== IPO8 Importin 8, Sus scrofa ==

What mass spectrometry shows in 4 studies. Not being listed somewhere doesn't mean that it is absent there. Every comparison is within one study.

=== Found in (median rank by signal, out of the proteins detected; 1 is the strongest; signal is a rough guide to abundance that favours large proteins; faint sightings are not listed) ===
- pituitary gland: rank 2500 of 6400 (1 study)
- pancreas: rank 3700 of 6000 (1 study)
- liver: rank 3800 of 5600 (1 study)
- pancreatic ductal organoids: rank 5100 of 8300 (1 study)